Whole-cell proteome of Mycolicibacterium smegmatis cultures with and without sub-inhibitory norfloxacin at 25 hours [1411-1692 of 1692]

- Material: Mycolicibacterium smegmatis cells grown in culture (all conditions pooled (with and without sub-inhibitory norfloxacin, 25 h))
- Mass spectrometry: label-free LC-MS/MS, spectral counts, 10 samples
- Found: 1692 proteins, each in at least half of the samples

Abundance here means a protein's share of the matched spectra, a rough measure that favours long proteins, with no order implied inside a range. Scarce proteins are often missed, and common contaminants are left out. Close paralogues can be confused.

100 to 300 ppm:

| Symbol | Name |
| --- | --- |
| acyP | Acylphosphatase |
| ftsE | cell division ATP-binding protein FtsE |
| MSMEG_0370 | Nuclease |
| MSMEG_0417 | succinate dehydrogenase |
| MSMEG_0600 | dehydrogenase |
| MSMEG_0767 | Lumazine-binding protein |
| MSMEG_1078 | Hydrolase |
| MSMEG_1154 | formyl-coenzyme A transferase |
| MSMEG_1215 | serine/threonine-protein kinase PknE, putative |
| MSMEG_1247 | DUF3320 domain-containing protein |
| MSMEG_1261 | Uncharacterized protein |
| MSMEG_1366 | ABC transporter, ATP-binding protein |
| MSMEG_1430 | transcriptional regulator, TetR family protein |
| MSMEG_1840 | Rubredoxin |
| MSMEG_1943 | ATP-dependent DNA helicase |
| MSMEG_2074 | AB hydrolase-1 domain-containing protein |
| MSMEG_2176 | Peptidyl-tRNA hydrolase |
| MSMEG_2357 | cysteine desulfurase |
| MSMEG_2434 | SnoaL-like domain-containing protein |
| MSMEG_2488 | [NADP+] succinate-semialdehyde dehydrogenase |
| MSMEG_2490 | decarboxylase |
| MSMEG_2929 | thioesterase family protein |
| MSMEG_3216 | peroxiredoxin Q |
| MSMEG_3324 | Uncharacterized protein |
| MSMEG_3464 | alcohol dehydrogenase |
| MSMEG_3819 | Uncharacterized protein |
| MSMEG_3848 | para-nitrobenzyl esterase |
| MSMEG_4084 | putative acyl-CoA dehydrogenase |
| MSMEG_4145 | cupin 2 protein |
| MSMEG_4188 | short chain dehydrogenase |
| MSMEG_4192 | DUF3090 domain-containing protein |
| MSMEG_4287 | integral membrane protein |
| MSMEG_4570 | Circularly permuted ATPgrasp domain-containing protein |
| MSMEG_4644 | molybdopterin-guanine dinucleotide biosynthesis protein A |
| MSMEG_4663 | protein IolB |
| MSMEG_4736 | Polysaccharide pyruvyl transferase domain-containing protein |
| MSMEG_4909 | Uncharacterized protein |
| MSMEG_5243 | helix-turn-helix motif |
| MSMEG_5440 | deoxyribonuclease |
| MSMEG_5484 | Uncharacterized protein |
| MSMEG_5996 | acetyl-CoA acetyltransferase |
| MSMEG_6001 | enoyl-CoA hydratase |
| MSMEG_6193 | anion-transporting ATPase |
| MSMEG_6265 | transcriptional regulator |
| MSMEG_6278 | metallo-beta-lactamase superfamily protein, putative |
| MSMEG_6307 | glutamine-binding periplasmic protein/glutamine transport system permease protein |
| MSMEG_6394 | Carboxylesterase Culp6 homolog |
| MSMEG_6396 | antigen 85-C |
| MSMEG_6482 | secreted protein |
| MSMEG_6486 | Oxidoreductase, FAD/FMN-binding |
| MSMEG_6541 | anti-sigma factor antagonist |
| nrdR | Transcriptional repressor NrdR |
| purT | Formate-dependent phosphoribosylglycinamide formyltransferase |
| saeA | Putative ESX-1 scaffolding and assembly protein SaeA |
| topoN | Topoisomerase subunit TopoN |

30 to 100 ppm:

| Symbol | Name |
| --- | --- |
| aroB | 3-dehydroquinate synthase |
| coaBC | Coenzyme A biosynthesis bifunctional protein CoaBC |
| cysNC | sulfate adenylytransferase, large subunit/adenylylsulfate kinase |
| dehII | haloacid dehalogenase, type II |
| dprE1 | Decaprenylphosphoryl-beta-D-ribose oxidase |
| eccB1 | ESX-1 secretion system ATPase EccB1 |
| egtB | Hercynine oxygenase |
| espG1 | ESX-1 secretion-associated protein EspG1 |
| eutC | ethanolamine ammonia-lyase, light chain |
| ftsY | signal recognition particle-docking protein FtsY |
| glfT2 | Galactofuranosyltransferase GlfT2 |
| hutI | Imidazolonepropionase |
| hypD | hydrogenase expression/formation protein HypD |
| kshB | 3-ketosteroid-9-alpha-monooxygenase, ferredoxin reductase component |
| ku | Non-homologous end joining protein Ku |
| lerK | L-erythrulose 1-kinase |
| lipB | Octanoyltransferase |
| malQ | 4-alpha-glucanotransferase |
| mgtE | magnesium transporter |
| mmpl4a | Mmp14a protein |
| mmpL4b | putative transport protein |
| mprA | Response regulator MprA |
| mraZ | Transcriptional regulator MraZ |
| MSMEG_0086 | 1-phosphofructokinase |
| MSMEG_0087 | glucitol operon repressor |
| MSMEG_0097 | Oxidoreductase, zinc-binding dehydrogenase family protein |
| MSMEG_0139 | mce-family protein mce1f |
| MSMEG_0152 | Alanine dehydrogenase/pyridine nucleotide transhydrogenase |
| MSMEG_0155 | transcriptional regulator |
| MSMEG_0179 | transcriptional regulator, GntR family protein |
| MSMEG_0203 | IS1096, tnpR protein |
| MSMEG_0214 | L-sorbosone dehydrogenase |
| MSMEG_0231 | Thiamine-binding protein domain-containing protein |
| MSMEG_0240 | Uncharacterized protein |
| MSMEG_0284 | ribosyldihydronicotinamide dehydrogenase (quinone) |
| MSMEG_0338 | acyl-CoA dehydrogenase fadE12 |
| MSMEG_0363 | TetR-family protein regulatory protein |
| MSMEG_0409 | Condensation domain protein |
| MSMEG_0426 | transcriptional regulator, GntR family protein |
| MSMEG_0436 | allophanate hydrolase subunit 1 |
| MSMEG_0491 | transcriptional regulator, LacI family protein |
| MSMEG_0655 | glucose 1-dehydrogenase, putative |
| MSMEG_0672 | GAF domain-containing protein |
| MSMEG_0695 | isoniazid inductible protein IniA |
| MSMEG_0699 | Conserved hypothetical proline rich protein |
| MSMEG_0743 | xanthine dehydrogenase |
| MSMEG_0764 | Na+/H+ antiporter |
| MSMEG_0866 | DNA or RNA helicase of superfamily protein II |
| MSMEG_0883 | amidohydrolase family protein |
| MSMEG_0909 | acyl-ACP thioesterase superfamily protein |
| MSMEG_0924 | Hydrolase, carbon-nitrogen family protein |
| MSMEG_0929 | ErfK/YbiS/YcfS/YnhG family protein |
| MSMEG_0978 | Aminotransferase, class V superfamily protein |
| MSMEG_1001 | Acetyltransferase, gnat family protein, putative |
| MSMEG_1005 | Methyltransferase type 11 |
| MSMEG_1015 | Transcriptional regulator, TetR family protein |
| MSMEG_1016 | Secreted protein |
| MSMEG_1021 | Glyoxalase/bleomycin resistance protein/dioxygenase |
| MSMEG_1027 | Luciferase-like domain-containing protein |
| MSMEG_1041 |  |
| MSMEG_1226 | sulfatase-modifying factor 1 |
| MSMEG_1260 | Uncharacterized protein |
| MSMEG_1317 | transcriptional regulator |
| MSMEG_1378 | 1-phosphofructokinase |
| MSMEG_1428 | glucose-methanol-choline oxidoreductase |
| MSMEG_1548 | propanediol utilization: dehydratase, medium subunit |
| MSMEG_1565 | transcriptional regulator, TetR family protein |
| MSMEG_1594 | enoyl-CoA hydratase |
| MSMEG_1604 | FAD dependent oxidoreductase |
| MSMEG_1629 | Uncharacterized protein |
| MSMEG_1638 | Roadblock/LC7 domain protein |
| MSMEG_1773 | Iron-containing redox enzyme family protein |
| MSMEG_1803 | RsbW protein |
| MSMEG_1811 | Nucleoside triphosphate pyrophosphatase |
| MSMEG_1827 | Hydrolase, nudix family protein, putative |
| MSMEG_1873 | thymidylate kinase |
| MSMEG_1905 | acyl-CoA dehydrogenase protein |
| MSMEG_1927 | cobyrinic Acid a,c-diamide synthase |
| MSMEG_1937 | molybdopterin biosynthesis protein MoeB |
| MSMEG_2017 | transcriptional regulator, MerR family protein |
| MSMEG_2029 | 3-ketoacyl-ACP/CoA redutase |
| MSMEG_2048 | alcohol dehydrogenase |
| MSMEG_2066 | SnoaL-like domain-containing protein |
| MSMEG_2192 | PAS domain-containing protein |
| MSMEG_2209 | transcriptional regulator, GntR family protein |
| MSMEG_2225 | transcriptional regulator, TetR family protein |
| MSMEG_2252 | flavin-type hydroxylase |
| MSMEG_2279 | 3-hydroxyacyl-CoA dehydrogenase type-2 |
| MSMEG_2369 | LppZ protein |
| MSMEG_2417 | Metal-binding protein, possibly nucleic-acid binding protein |
| MSMEG_2439 | LppW protein |
| MSMEG_2443 | DUF2469 family protein |
| MSMEG_2465 | adenine deaminase |
| MSMEG_2476 | MarR family protein transcriptional regulatory protein |
| MSMEG_2512 | lactate 2-monooxygenase |
| MSMEG_2642 | DUF2277 domain-containing protein |
| MSMEG_2667 | HpcH/HpaI aldolase/citrate lyase family protein, putative |
| MSMEG_2733 | Uncharacterized protein |
| MSMEG_2738 | biotin sulfoxide reductase |
| MSMEG_2768 | OB-fold nucleic acid binding domain protein |
| MSMEG_2789 | Acetyltransferase, GNAT family protein |
| MSMEG_2800 | NADPH-dependent fmn reductase |
| MSMEG_2826 | PIN like domain-containing protein |
| MSMEG_2901 | SnoaL-like domain-containing protein |
| MSMEG_2932 | HIT family protein hydrolase |
| MSMEG_3024 | NovD |
| MSMEG_3056 | ABC transporter ATP-binding protein |
| MSMEG_3119 | ABC transporter, ATP-binding subunit |
| MSMEG_3121 | DNA-binding protein |
| MSMEG_3140 | ABC transporter ATP-binding protein, possibly in EF-3 subfamily protein |
| MSMEG_3148 | DUF58 domain-containing protein |
| MSMEG_3178 | DNA polymerase III alpha subunit |
| MSMEG_3226 | glutamate synthase, NADH/nadph, small subunit |
| MSMEG_3284 | transcriptional regulator, MarR family protein |
| MSMEG_3335 | transcriptional regulator, IclR family protein, putative |
| MSMEG_3336 | Hydrolase |
| MSMEG_3411 | MOSC domain protein |
| MSMEG_3426 | short chain dehydrogenase |
| MSMEG_3481 | O-succinylbenzoate synthase |
| MSMEG_3491 | Uncharacterized protein |
| MSMEG_3514 | Uncharacterized protein |
| MSMEG_3532 | serine/threonine dehydratase family protein |
| MSMEG_3534 | 4-hydroxybenzoyl-CoA thioesterase |
| MSMEG_3708 | Catalase-related peroxidase |
| MSMEG_3768 | macrolide-transport ATP-binding protein abc transporter |
| MSMEG_3786 | D-amino acid deaminase |
| MSMEG_3807 | TetR-type regulator |
| MSMEG_3855 | Lipoprotein |
| MSMEG_3861 | amidohydrolase 3 |
| MSMEG_3863 | pyridoxamine 5'-phosphate oxidase family protein |
| MSMEG_3880 | nitrilase/cyanide hydratase and apolipoprotein N-acyltransferase |
| MSMEG_3904 | LppK protein |
| MSMEG_3944 | Two component transcriptional regulatory protein devr |
| MSMEG_3958 | glyoxalase/bleomycin resistance protein/dioxygenase |
| MSMEG_3995 | Putative hydrolase MSMEG_3995/MSMEI_3903 |
| MSMEG_4043 | amidohydrolase 2 |
| MSMEG_4064 | zinc-binding alcohol dehydrogenase |
| MSMEG_4083 | putative monooxygenase |
| MSMEG_4111 | alpha-methylacyl-CoA racemase |
| MSMEG_4115 | 3-hydroxybutyryl-CoA dehydrogenase |
| MSMEG_4126 | Hydrolase, isochorismatase family protein |
| MSMEG_4172 | D-ribose-binding periplasmic protein RbsB |
| MSMEG_4183 | phosphoglycolate phosphatase, chromosomal |
| MSMEG_4214 | glutamine amidotransferase |
| MSMEG_4249 | Uncharacterized protein |
| MSMEG_4251 | cyclase/dehydrase |
| MSMEG_4302 | adenylate cyclase, putative |
| MSMEG_4361 | DUF1918 domain-containing protein |
| MSMEG_4428 | DUF5709 domain-containing protein |
| MSMEG_4450 | alpha/beta hydrolase |
| MSMEG_4494 | Cytidine deaminase |
| MSMEG_4518 | Alpha-helical coiled-coil protein |
| MSMEG_4572 | DNA polymerase III, delta subunit |
| MSMEG_4583 | ATPase associated with various cellular activities |
| MSMEG_4651 | AP endonuclease, family protein 2 |
| MSMEG_4653 | AP endonuclease, family protein 2 superfamily protein |
| MSMEG_4724 | oligoribonuclease |
| MSMEG_4832 | acyl-CoA dehydrogenase |
| MSMEG_4847 | transcriptional regulator, TetR family protein |
| MSMEG_4973 | glyoxalase/bleomycin resistance protein/dioxygenase |
| MSMEG_5005 | LprC protein |
| MSMEG_5010 | Smu12A |
| MSMEG_5045 | D-2-hydroxyglutarate dehydrogenase |
| MSMEG_5101 | ESX-1 secretion-associated protein |
| MSMEG_5118 | nudix hydrolase |
| MSMEG_5208 | Mce protein |
| MSMEG_5238 | DUF4245 domain-containing protein |
| MSMEG_5319 | alkylhydroperoxidase AhpD core |
| MSMEG_5405 | transcriptional regulator, ArsR family protein |
| MSMEG_5493 | acetyl-/propionyl-coenzyme A carboxylase alpha chain |
| MSMEG_5511 | von Willebrand factor, type A |
| MSMEG_5593 | pyruvate dehydrogenase |
| MSMEG_5594 | ferredoxin-dependent glutamate synthase |
| MSMEG_5615 | DUF985 domain-containing protein |
| MSMEG_5650 | AMP-dependent synthetase and ligase |
| MSMEG_5797 | DUF3073 domain-containing protein |
| MSMEG_5803 | Uncharacterized protein |
| MSMEG_5894 | Mammalian cell entry protein |
| MSMEG_5898 | virulence factor Mce family protein |
| MSMEG_5907 | acyl-CoA dehydrogenase |
| MSMEG_5913 | Dioxygenase |
| MSMEG_5920 | FMN-dependent monooxygenase |
| MSMEG_6002 | coenzyme A transferase, subunit A |
| MSMEG_6026 | 3-hydroxybutyrate dehydrogenase |
| MSMEG_6059 | IrpA |
| MSMEG_6073 | Uncharacterized tRNA/rRNA methyltransferase MSMEG_6073/MSMEI_5913 |
| MSMEG_6126 | D-isomer specific 2-hydroxyacid dehydrogenase |
| MSMEG_6195 | ion-transporting ATPase |
| MSMEG_6214 | GatB/Yqey domain protein |
| MSMEG_6215 | SIMPL domain-containing protein |
| MSMEG_6243 | response regulator receiver domain protein |
| MSMEG_6267 | thiocyanate hydrolase gamma subunit |
| MSMEG_6303 | para-nitrobenzyl esterase |
| MSMEG_6317 | lipolytic enzyme, G-D-S-L |
| MSMEG_6321 | glycerol dehydratase large subunit |
| MSMEG_6395 | DUF732 domain-containing protein |
| MSMEG_6409 | acyltransferase family protein |
| MSMEG_6423 | Glycerophosphoryl diester phosphodiesterase family protein |
| MSMEG_6499 | DUF427 domain-containing protein |
| MSMEG_6519 | pyridoxamine 5'-phosphate oxidase family protein |
| MSMEG_6628 | transcriptional regulator, TetR family protein |
| MSMEG_6692 | putative glutamine-binding periplasmic protein |
| MSMEG_6720 | epoxide hydrolase |
| MSMEG_6780 | phenazine biosynthesis protein PhzF |
| MSMEG_6784 | beta-lactamase |
| MSMEG_6814 | Helix-turn-helix, Fis-type |
| MSMEG_6875 | endoribonuclease L-PSP family protein |
| MSMEG_6906 | putative hydrolase |
| murB | UDP-N-acetylenolpyruvoylglucosamine reductase |
| murD | UDP-N-acetylmuramoylalanine--D-glutamate ligase |
| mutT1 | 8-oxo-(d)GTP phosphatase |
| pafA | Pup--protein ligase |
| ppm1 | Polyprenol monophosphomannose synthase |
| prfC | peptide chain release factor 3 |
| proB | Glutamate 5-kinase |
| pyk | pyruvate kinase |
| pyrB | Aspartate carbamoyltransferase catalytic subunit |
| rbsK | ribokinase |
| rbsR | ribose operon repressor |
| rpmE | Large ribosomal subunit protein bL31 |
| tgt | queuine tRNA-ribosyltransferase |
| thiS | thiamine biosynthesis protein ThiS |
| topoM | Topoisomerase subunit TopoM |
| treZ | malto-oligosyltrehalose trehalohydrolase |
| uvrA | excinuclease ABC, A subunit |
| uvrB | excinuclease ABC, B subunit |
| ybaK | YbaK/ebsC protein |